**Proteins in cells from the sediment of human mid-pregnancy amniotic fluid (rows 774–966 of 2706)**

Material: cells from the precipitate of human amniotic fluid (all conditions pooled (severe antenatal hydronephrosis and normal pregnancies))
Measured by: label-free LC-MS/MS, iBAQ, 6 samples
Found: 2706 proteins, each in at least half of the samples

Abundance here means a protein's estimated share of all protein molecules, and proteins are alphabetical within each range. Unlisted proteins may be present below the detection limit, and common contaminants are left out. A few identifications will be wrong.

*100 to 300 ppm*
ABHD10, Palmitoyl-protein thioesterase ABHD10, mitochondrial
ACOT13, Acyl-coenzyme A thioesterase 13
ACSL3, Fatty acid CoA ligase Acsl3
ADH5, Alcohol dehydrogenase class-3
AK3, GTP:AMP phosphotransferase AK3, mitochondrial
AK4, Adenylate kinase 4, mitochondrial
ALDH9A1, 4-trimethylaminobutyraldehyde dehydrogenase
ALDOC, Fructose-bisphosphate aldolase C
AP2S1, AP-2 complex subunit sigma
APOC1, Apolipoprotein C-I
APOL2, Apolipoprotein L2
ARL1, ADP-ribosylation factor-like protein 1
ARPC1B, Actin-related protein 2/3 complex subunit 1B
ARPC3, Actin-related protein 2/3 complex subunit 3
ATP1B1, Sodium/potassium-transporting ATPase subunit beta-1
ATP6V1G1, V-type proton ATPase subunit G 1
ATRIP, ATR-interacting protein
BAG2, BAG family molecular chaperone regulator 2
BAX, Apoptosis regulator BAX
BET1, BET1 homolog
BLVRB, Flavin reductase (NADPH)
BUB3, Mitotic checkpoint protein BUB3
CACYBP, Calcyclin-binding protein
CAPN2, Calpain-2 catalytic subunit
CAPRIN1, Caprin-1
CAPZA2, F-actin-capping protein subunit alpha-2
CAT, Catalase
CBX5, Chromobox protein homolog 5
CCDC47, PAT complex subunit CCDC47
CERS2, Ceramide synthase 2
CHP1, Calcineurin B homologous protein 1
CISD1, CDGSH iron-sulfur domain-containing protein 1
CLU, Clusterin
CMPK1, UMP-CMP kinase
CNBP, CCHC-type zinc finger nucleic acid binding protein
CNPY2, Protein canopy homolog 2
COPA, Coatomer subunit alpha
COPB2, Coatomer subunit beta'
COPE, Coatomer subunit epsilon
COX20, Cytochrome c oxidase assembly protein COX20, mitochondrial
CPA1, Carboxypeptidase A1
CPSF6, Cleavage and polyadenylation specificity factor subunit 6
CRTAP, Cartilage-associated protein
CSNK2A1/CSNK2A3, Casein kinase II subunit alpha
CSNK2A2, Casein kinase II subunit alpha'
CSNK2B, Casein kinase II subunit beta
CTNNB1, Catenin beta-1
CYBA, Cytochrome b-245 light chain
DARS1, Aspartate--tRNA ligase, cytoplasmic
ECI1, Enoyl-CoA delta isomerase 1, mitochondrial
EFTUD2, 116 kDa U5 small nuclear ribonucleoprotein component
EIF2S1, Eukaryotic translation initiation factor 2 subunit 1
EIF4H, Eukaryotic translation initiation factor 4H
ERLIN1, Erlin-1
ESD, S-formylglutathione hydrolase
FAHD1, Oxaloacetate tautomerase FAHD1, mitochondrial
FAM162A, Protein FAM162A
FAM3C, Protein FAM3C
FKBP10, Peptidyl-prolyl cis-trans isomerase FKBP10
FKBP2, Peptidyl-prolyl cis-trans isomerase FKBP2
FLOT2, Flotillin-2
FTH1, Ferritin heavy chain
FUBP1, Far upstream element-binding protein 1
G6PD, Glucose-6-phosphate 1-dehydrogenase
GALE, UDP-glucose 4-epimerase
GALNT2, Polypeptide N-acetylgalactosaminyltransferase 2
GCSH, Glycine cleavage system H protein, mitochondrial
GGH, Gamma-glutamyl hydrolase
GLIPR2, Golgi-associated plant pathogenesis-related protein 1
GLO1, Lactoylglutathione lyase
GNAI3, Guanine nucleotide-binding protein G(i) subunit alpha-3
GNAS, Guanine nucleotide-binding protein G(s) subunit alpha isoforms XLas
GRHPR, Glyoxylate reductase/hydroxypyruvate reductase
GRN, Progranulin
HBB, Hemoglobin subunit beta
HBG2, Hemoglobin subunit gamma-2
HDGF, Hepatoma-derived growth factor
HMOX2, Heme oxygenase 2
HNRNPH2, Heterogeneous nuclear ribonucleoprotein H2
HSPA4, Heat shock 70 kDa protein 4
IARS2, Isoleucine--tRNA ligase, mitochondrial
IGF2BP3, Insulin-like growth factor 2 mRNA-binding protein 3
IGF2R, Cation-independent mannose-6-phosphate receptor
IGFBP1, Insulin-like growth factor-binding protein 1
IGLC3/IGLC2/IGLC6, Immunoglobulin lambda constant 3
IMPDH2, Inosine-5'-monophosphate dehydrogenase 2
KHSRP, Far upstream element-binding protein 2
LAMTOR1, Ragulator complex protein LAMTOR1
LAMTOR2, Ragulator complex protein LAMTOR2
LAP3, Cytosol aminopeptidase
LGALS3BP, Galectin-3-binding protein
LOXL2, Lysyl oxidase homolog 2
LTA4H, Leukotriene A-4 hydrolase
M6PR, Cation-dependent mannose-6-phosphate receptor
MANF, Mesencephalic astrocyte-derived neurotrophic factor
MBOAT7, Membrane-bound acylglycerophosphatidylinositol O-acyltransferase MBOAT7
MCAM, Cell surface glycoprotein MUC18
ME2, NAD-dependent malic enzyme, mitochondrial
METAP1, Methionine aminopeptidase 1
MGST3, Glutathione S-transferase 3, mitochondrial
MIX23, Protein MIX23
MTDH, Protein LYRIC
MTPN, Myotrophin
MTX2, Metaxin-2
NCLN, BOS complex subunit NCLN
NDUFA10, NADH dehydrogenase [ubiquinone] 1 alpha subcomplex subunit 10, mitochondrial
NDUFA9, NADH dehydrogenase [ubiquinone] 1 alpha subcomplex subunit 9, mitochondrial
NDUFB11, NADH dehydrogenase [ubiquinone] 1 beta subcomplex subunit 11, mitochondrial
NDUFB3, NADH dehydrogenase [ubiquinone] 1 beta subcomplex subunit 3
NDUFB8, NADH dehydrogenase [ubiquinone] 1 beta subcomplex subunit 8, mitochondrial
NDUFS2, NADH dehydrogenase [ubiquinone] iron-sulfur protein 2, mitochondrial
NDUFV1, NADH dehydrogenase [ubiquinone] flavoprotein 1, mitochondrial
NIPSNAP3A, Protein NipSnap homolog 3A
NNT, NAD(P) transhydrogenase, mitochondrial
NOP56, Nucleolar protein 56
NUCB1, Nucleobindin-1
OTUB1, Ubiquitin thioesterase OTUB1
PCMT1, Protein-L-isoaspartate(D-aspartate) O-methyltransferase
PDCD6IP, Programmed cell death 6-interacting protein
PLOD1, Procollagen-lysine,2-oxoglutarate 5-dioxygenase 1
PLOD2, Procollagen-lysine,2-oxoglutarate 5-dioxygenase 2
PML, Protein PML
PNP, Purine nucleoside phosphorylase
POR, NADPH--cytochrome P450 reductase
PPIC, Peptidyl-prolyl cis-trans isomerase C
PPIF, Peptidyl-prolyl cis-trans isomerase F, mitochondrial
PRMT1, Protein arginine N-methyltransferase 1
PSMA4, Proteasome subunit alpha type-4
PSMB5, Proteasome subunit beta type-5
PSMB6, Proteasome subunit beta type-6
PSMB7, Proteasome subunit beta type-7
PSMC5, 26S proteasome regulatory subunit 8
PSMD11, 26S proteasome non-ATPase regulatory subunit 11
PSMD2, 26S proteasome non-ATPase regulatory subunit 2
PSME1, Proteasome activator complex subunit 1
PYCR2, Pyrroline-5-carboxylate reductase 2
RAB1A, Ras-related protein Rab-1A
RAB35, Ras-related protein Rab-35
RAB5B, Ras-related protein Rab-5B
RAB8A, Ras-related protein Rab-8A
RAB9A, Ras-related protein Rab-9A
RANGAP1, Ran GTPase-activating protein 1
RBBP4, Histone-binding protein RBBP4
RCC1, Regulator of chromosome condensation
RNPS1, RNA-binding protein with serine-rich domain 1
RPL36AL, Ribosomal protein eL42-like
RTN3, Reticulon-3
RUVBL1, RuvB-like 1
RUVBL2, RuvB-like 2
S100A4, Protein S100-A4
SCP2, Sterol carrier protein 2
SEPTIN7, Septin-7
SF1, Splicing factor 1
SF3B1, Splicing factor 3B subunit 1
SF3B2, Splicing factor 3B subunit 2
SH3BGRL2, SH3 domain-binding glutamic acid-rich-like protein 2
SLC25A13, Electrogenic aspartate/glutamate antiporter SLC25A13, mitochondrial
SLC35F6, Solute carrier family 35 member F6
SPARC, SPARC
SRP14, Signal recognition particle 14 kDa protein
STMN1, Stathmin
STRAP, Serine-threonine kinase receptor-associated protein
STT3B, Dolichyl-diphosphooligosaccharide--protein glycosyltransferase subunit STT3B
STX12, Syntaxin-12
SUCLA2, Succinate--CoA ligase [ADP-forming] subunit beta, mitochondrial
SYPL1, Synaptophysin-like protein 1
TACSTD2, Tumor-associated calcium signal transducer 2
TARS1, Threonine--tRNA ligase 1, cytoplasmic
TBCA, Tubulin-specific chaperone A
THRAP3, Thyroid hormone receptor-associated protein 3
TLN1, Talin-1
TMEM165, Putative divalent cation/proton antiporter TMEM165
TMEM167A, Protein kish-A
TMX3, Protein disulfide-isomerase TMX3
TOMM20, Mitochondrial import receptor subunit TOM20 homolog
TOMM70, Mitochondrial import receptor subunit TOM70
TOR1AIP1, Torsin-1A-interacting protein 1
TPP1, Tripeptidyl-peptidase 1
TRAM1, Translocating chain-associated membrane protein 1
TSPO, Translocator protein
TUBA1A/TUBA3D/TUBA3C/…, Tubulin alpha-1A chain
TUBB8, Tubulin beta-8 chain
TXN2, Thioredoxin, mitochondrial
TXNRD1, Thioredoxin reductase 1, cytoplasmic
U2AF1, Splicing factor U2AF 35 kDa subunit
UBA1, Ubiquitin-like modifier-activating enzyme 1
UBE2D3/UBE2D2, Ubiquitin-conjugating enzyme E2 D3
UMOD, Uromodulin
VAMP8, Vesicle-associated membrane protein 8
VPS29, Vacuolar protein sorting-associated protein 29
ZMPSTE24, CAAX prenyl protease 1 homolog
ZNF185, Zinc finger protein 185
ZYX, Zyxin